# Protein content of albumin-depleted blood plasma from gilthead sea bream (Sparus aurata) lightly infected with Sparicotyle chrysophrii

Juvenile gilthead sea bream were infected by receiving water from a tank of fish carrying the gill monogenean Sparicotyle chrysophrii, a blood-feeding flatworm that causes sparicotylosis. Fish carrying 1 to 50 worms on their gills were grouped as lightly infected. Their caudal-vein plasma was depleted of albumin by ethanol precipitation and analysed by SWATH mass spectrometry.

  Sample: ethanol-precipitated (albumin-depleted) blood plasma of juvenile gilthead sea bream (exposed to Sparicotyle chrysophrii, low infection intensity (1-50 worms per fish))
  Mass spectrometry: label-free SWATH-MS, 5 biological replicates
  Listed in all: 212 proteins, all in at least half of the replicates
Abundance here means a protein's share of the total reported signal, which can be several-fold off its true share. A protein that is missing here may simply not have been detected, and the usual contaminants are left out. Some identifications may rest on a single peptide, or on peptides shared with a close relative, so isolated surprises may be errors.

| id | description | share (%) |
| --- | --- | --- |
| LOC115574674 | Alpha-1-antitrypsin homolog | 21 |
| XP_030252644.1 | alpha-2-macroglobulin-like | 16 |
| LOC115567819 | Apolipoprotein A-II | 7.7 |
| LOC115596837 | Hyaluronan-binding protein 2-like | 4.4 |
| LOC115582874 | Complement C3-like | 4 |
| XP_030277075.1 | inter-alpha-trypsin inhibitor heavy chain H3-like | 2.6 |
| XP_030251883.1 | alpha-2-macroglobulin-P-like | 2.5 |
| c9 | Complement component C9 | 2.2 |
| XP_030274941.1 | complement C3-like | 2.1 |
| f2 | Prothrombin | 2.1 |
| fgg | Fibrinogen gamma chain | 1.9 |
| fgb | Fibrinogen beta chain | 1.8 |
| XP_030260679.1 | alpha-2-macroglobulin-P-like | 1.7 |
| LOC115566838 | Pentaxin | 1.5 |
| LOC115570704 | Pentaxin | 1.3 |
| kng1 | Kininogen 1 | 1.1 |
| c5 | Complement C5 | 1.1 |
| XP_030282678.1 | complement C3-like | 1 |
| XP_030270054.1 | fibronectin-like isoform X3 | 0.93 |
| LOC115583983 | Inter-alpha-trypsin inhibitor heavy chain H3-like | 0.92 |
| XP_030274930.1 | complement C3-like | 0.9 |
| LOC115567220 | Complement C1r subcomponent-like | 0.86 |
| LOC115566727 | Apolipoprotein A-IV-like | 0.69 |
| LOC115577672 | Saxitoxin and tetrodotoxin-binding protein 1-like | 0.68 |
| LOC115569121 | Alpha-2-macroglobulin-like | 0.67 |
| cp | Ceruloplasmin | 0.64 |
| LOC115587478 | Hemopexin | 0.61 |
| XP_030288051.1 | uncharacterized protein LOC115590783 | 0.59 |
| agt | Angiotensin 1-10 | 0.54 |
| XP_030265395.1 | complement C3-like | 0.53 |
| XP_030263062.1 | collagenase 3-like | 0.51 |
| LOC115571884 | Alpha-2-HS-glycoprotein 2 | 0.51 |
| XP_030262087.1 | slit homolog 1 protein-like | 0.48 |
| LOC115581110 | Serpin A3-5-like | 0.46 |
| serpind1 | Serpin family D member 1 | 0.45 |
| itih2 | Inter-alpha-trypsin inhibitor heavy chain 2 | 0.43 |
| serping1 | Serpin family G member 1 | 0.42 |
| LOC115593503 | Alpha-2-antiplasmin-like | 0.42 |
| XP_030250699.1 | complement C4-like | 0.41 |
| LOC115576215 | Alpha-1 globin | 0.38 |
| XP_030250487.1 | uncharacterized protein LOC115567781 | 0.37 |
| fga | Fibrinopeptide A | 0.34 |
| LOC115571344 | Hyaluronan binding protein 2 | 0.33 |
| XP_030288984.1 | proteoglycan 4-like isoform X2 | 0.32 |
| XP_030265396.1 | complement C3-like isoform X1 | 0.31 |
| proc | Protein C, inactivator of coagulation factors Va and VIIIa | 0.31 |
| LOC115589961 | Complement factor I-like | 0.29 |
| A0A671USN8 | Ig-like domain-containing protein | 0.28 |
| LOC115576209 | Hemoglobin subunit beta-like | 0.27 |
| XP_030258204.1 | complement factor H-like | 0.27 |
| LOC115594313 | Christmas factor | 0.26 |
| c8b | Complement component 8 subunit beta | 0.26 |
| LOC115579789 | Haptoglobin-like | 0.25 |
| XP_030273505.1 | complement component C7-like | 0.24 |
| IGFALS | Insulin like growth factor binding protein acid labile subunit | 0.23 |
| XP_030289371.1 | complement C3-like | 0.23 |
| Q19LH2 | Alpha-2 globin | 0.21 |
| LOC115567609 | Apolipoprotein C-I-like | 0.2 |
| LOC115594248 | Complement factor B-like | 0.2 |
| LOC115580777 | Uncharacterized LOC115580777 | 0.19 |
| A0A671VP38 | Sushi domain-containing protein | 0.19 |
| A0A671VTX1 | SERPIN domain-containing protein | 0.18 |
| cetp | Cholesteryl ester transfer protein | 0.18 |
| A0A671U2A2 | Apolipoprotein M | 0.18 |
| C8A | Complement C8 alpha chain | 0.17 |
| f5 | Coagulation factor V | 0.16 |
| LOC115597359 | Apolipoprotein B-100-like | 0.16 |
| APOH | Apolipoprotein H | 0.16 |
| XP_030288065.1 | uncharacterized protein LOC115590787 | 0.16 |
| XP_030275477.1 | uncharacterized protein LOC115583141 | 0.14 |
| XP_030262179.1 | apolipoprotein B-100-like | 0.13 |
| XP_030274953.1 | complement C3-like | 0.12 |
| XP_030268673.1 | biotinidase-like isoform X2 | 0.12 |
| XP_030247801.1 | apolipoprotein A-I | 0.12 |
| LOC115567608 | Apolipoprotein Eb | 0.11 |
| C0LMQ3 | Type I keratin-like protein | 0.11 |
| XP_030267121.1 | coagulation factor XI-like | 0.11 |
| LOC115596309 | Cystatin-C-like | 0.095 |
| mst1 | Macrophage stimulating 1 | 0.093 |
| LOC115582735 | Basement membrane-specific heparan sulfate proteoglycan core protein-like | 0.082 |
| XP_030249737.1 | uncharacterized protein LOC115567382 | 0.081 |
| GPX4a | Glutathione peroxidase | 0.079 |
| XP_030254503.1 | complement component C8 gamma chain | 0.07 |
| LOC115577661 | Uncharacterized LOC115577661 | 0.069 |
| LOC115581582 | Uncharacterized LOC115581582 | 0.069 |
| A0A671USE1 | Ig-like domain-containing protein | 0.067 |
| LOC115578371 | Apolipoprotein A-I-like | 0.067 |
| LOC115566066 | Complement factor B-like | 0.062 |
| XP_030268700.1 | uncharacterized protein LOC115579335 | 0.061 |
| serpinf2 | Serpin family F member 2 | 0.059 |
| pltp | Phospholipid transfer protein | 0.056 |
| LOC115580676 | Carboxylic ester hydrolase | 0.055 |
| LOC115566756 | Apolipoprotein A-I-like | 0.054 |
| XP_030263377.1 | immunoglobulin lambda-1 light chain-like isoform X7 | 0.054 |
| apoc2 | Apolipoprotein C-II | 0.053 |
| LOC115573568 | Alpha-1-antiproteinase-like | 0.053 |
| rbp4 | Retinol binding protein 4 | 0.05 |
| LOC115579574 | CD59 glycoprotein-like | 0.049 |
| F7 | Coagulation factor VII | 0.045 |
| enpp2l | Ectonucleotide pyrophosphatase/phosphodiesterase 2 | 0.045 |
| XP_030274915.1 | complement C3-like isoform X1 | 0.039 |
| LOC115570218 | Lipocalin-like | 0.038 |
| XP_030260226.1 | 40S ribosomal protein S12 isoform X1 | 0.038 |
| XP_030289707.1 | complement factor H-like | 0.038 |
| D0VB93 | Estrogen-regulated protein | 0.038 |
| A0A671WM89 | Uncharacterized protein | 0.037 |
| LOC115593559 | Vitronectin-like | 0.035 |
| LOC115587307 | Carboxylic ester hydrolase | 0.034 |
| SUSD2 | Sushi domain-containing protein 2-like | 0.034 |
| LOC115570267 | Folate gamma-glutamyl hydrolase | 0.033 |
| XP_030249842.1 | integrin beta-1-like | 0.033 |
| A0A671TLM2 | Ig-like domain-containing protein | 0.032 |
| LOC115568131 | C-type lectin domain family 4 member D-like | 0.032 |
| LOC115578729 | Thiopurine S-methyltransferase | 0.03 |
| XP_030277538.1 | rhamnose-binding lectin-like | 0.029 |
| qsox1 | Sulfhydryl oxidase | 0.028 |
| lcat | Lecithin-cholesterol acyltransferase | 0.025 |
| EIF3J | Eukaryotic translation initiation factor 3 subunit J | 0.025 |
| LOC115581291 | Uncharacterized LOC115581291 | 0.024 |
| c22h6orf58 | Protein LEG1 homolog | 0.024 |
| haao | 3-hydroxyanthranilate 3,4-dioxygenase | 0.023 |
| LOC115566795 | Apolipoprotein M | 0.022 |
| ABR13244.1 | immunoglobulin light chain, partial | 0.022 |
| XP_030293904.1 | histone H3-like | 0.021 |
| XP_030264402.1 | intercellular adhesion molecule 5 | 0.021 |
| LOC115589963 | Platelet glycoprotein Ib alpha chain-like | 0.02 |
| ACTB | Actin beta | 0.02 |
| ptgdsa | Prostaglandin D2 synthase a | 0.018 |
| LOC115575627 | Coagulation factor X-like | 0.017 |
| adamts13 | ADAM metallopeptidase with thrombospondin type 1 motif 13 | 0.016 |
| LOC115581314 | Phospholipase A2 | 0.016 |
| LOC115584381 | C4b-binding protein alpha chain-like | 0.015 |
| lgals3bp.1 | Galectin 3 binding protein, tandem duplicate 2 | 0.015 |
| LOC115583286 | Complement C1q subcomponent subunit C-like | 0.015 |
| LOC115579419 | Sperm acrosome membrane-associated protein 4-like | 0.014 |
| A0A671WTL4 | Ig-like domain-containing protein | 0.014 |
| A0A671U2D9 | Apolipoprotein M | 0.013 |
| LOC115573414 | Transferrin receptor protein 1 | 0.013 |
| LOC115566394 | Complement factor D-like | 0.013 |
| XP_030266706.1 | heavy metal-binding protein HIP-like | 0.012 |
| A0A671Y2Q7 | Chemerin | 0.012 |
| LOC115587152 | Fibulin-1 | 0.012 |
| shbg | Sex hormone binding globulin | 0.011 |
| LOC115585717 | Acidic mammalian chitinase-like | 0.011 |
| LOC115576426 | Pentaxin | 0.011 |
| A0A671YCG6 | LRAT domain-containing protein | 0.011 |
| XP_030289489.1 | slit homolog 1 protein-like | 0.01 |
| XP_030262935.1 | immunoglobulin alpha-2 heavy chain-like | 0.01 |
| LOC115570913 | Fructose-bisphosphate aldolase | 0.01 |
| c6 | Complement C6 | 0.0096 |
| LOC115582021 | Low molecular weight neuronal intermediate filament-like | 0.0092 |
| LOC115593155 | Protein AMBP-like | 0.0087 |
| A0A671V901 | Ig-like domain-containing protein | 0.0085 |
| TPI1 | Triosephosphate isomerase | 0.0085 |
| XP_030262870.1 | immunoglobulin alpha-2 heavy chain-like | 0.0085 |
| LOC115589503 | Coagulation factor XIII A chain-like | 0.0084 |
| ABR13243.1 | immunoglobulin light chain, partial | 0.0083 |
| LOC115589122 | Galactose-specific lectin nattectin-like | 0.0079 |
| gapdh | Glyceraldehyde-3-phosphate dehydrogenase | 0.0076 |
| A0A671THS7 | Ig-like domain-containing protein | 0.0073 |
| LOC115570751 | Hemoglobin subunit beta-1-like | 0.0071 |
| LOC115589124 | Ladderlectin-like | 0.0071 |
| XP_030265547.1 | uncharacterized protein LOC115576963 | 0.0071 |
| XP_030263378.1 | immunoglobulin lambda-1 light chain-like isoform X8 | 0.0066 |
| LOC115595921 | Cytosolic phospholipase A2 gamma-like | 0.0066 |
| A0A671TIT9 | Ig-like domain-containing protein | 0.006 |
| LOC115575326 | Heme-binding protein 2-like | 0.006 |
| LOC115593154 | Alpha-1-microglobulin | 0.006 |
| A0A671WQI3 | Ig-like domain-containing protein | 0.0057 |
| cdkl1 | Cyclin dependent kinase like 1 | 0.0056 |
| LOC115591718 | Fetuin B | 0.0047 |
| A0A671TQD7 | Zgc:153704 | 0.0046 |
| XP_030280924.1 | von Willebrand factor | 0.0046 |
| A0A671THR4 | Ig-like domain-containing protein | 0.0046 |
| LOC115592234 | Purpurin-like | 0.004 |
| A0A671U3F0 | Ig-like domain-containing protein | 0.0039 |
| A0A671WN13 | Ig-like domain-containing protein | 0.0038 |
| LOC115570094 | Cystatin-A1-like | 0.0038 |
| si:ch1073-126c3.2 | Si:ch1073-126c3.2 | 0.0036 |
| LOC115596476 | 2,3-bisphosphoglycerate 3-phosphatase | 0.0035 |
| lum | Lumican | 0.0035 |
| A0A671WRU3 | Ig-like domain-containing protein | 0.0035 |
| A0A671X759 | Ig-like domain-containing protein | 0.0034 |
| A0A671WKW4 | Ig-like domain-containing protein | 0.0032 |
| XP_030268712.1 | C-type mannose receptor 2-like | 0.0031 |
| XP_030254242.1 | cystatin-A1-like isoform X1 | 0.0031 |
| LOC115577334 | Carboxypeptidase B2-like | 0.003 |
| LOC115590905 | Alpha-2-HS-glycoprotein-like | 0.0026 |
| A0A671WWV1 | Ig-like domain-containing protein | 0.0025 |
| A0A671Z3X6 | Ig-like domain-containing protein | 0.0025 |
| ly97.3 | CD59 glycoprotein-like | 0.002 |
| Q71S43 | Trypsin | 0.0019 |
| A0A671TJF1 | Ig-like domain-containing protein | 0.0019 |
| XP_030253936.1 | melanoma receptor tyrosine-protein kinase-like isoform X2 | 0.0018 |
| A0A671TK22 | Ig-like domain-containing protein | 0.0018 |
| clu | Clusterin | 0.0018 |
| LOC115567119 | UPAR/Ly6 domain-containing protein | 0.0017 |
| XP_030289806.1 | fetuin-B-like isoform X1 | 0.0016 |
| XP_030262944.1 | immunoglobulin lambda-1 light chain-like isoform X2 | 0.0015 |
| A0A671YI84 | DUF4585 domain-containing protein | 0.0015 |
| LOC115592636 | Peptidyl-prolyl cis-trans isomerase | 0.0014 |
| A0A671WNN2 | C1q domain-containing protein | 0.0013 |
| A0A671UVA1 | Ig-like domain-containing protein | 0.0013 |
| LOC115567639 | Pentaxin | 0.0013 |
| AFN20639.4 | immunoglobulin M heavy chain secreted form | 0.0011 |
| LOC115582171 | Beta-microseminoprotein | 0.00085 |
| LOC115571291 | DnaJ homolog subfamily C member 7-like | 0.00064 |
| ppp1r37 | Protein phosphatase 1 regulatory subunit 37 | 0.00063 |
| XP_030282106.1 | liver carboxylesterase 2-like | 0.00058 |
| LOC115570670 | Embryonic alpha 1 globin | 0.00046 |
| A0A671TKD6 | Ig-like domain-containing protein | 0.00033 |
| LOC115567221 | Complement component 1, s subcomponent | 0.00014 |

Serine protease inhibitors, alpha-2-macroglobulin-like proteins, apolipoprotein A-II and complement C3 forms are the most abundant. Pentaxins, fibrinogen and prothrombin also rank high. Globin chains turn up at low levels, and plasma from a blood-feeding infection can include some haemoglobin.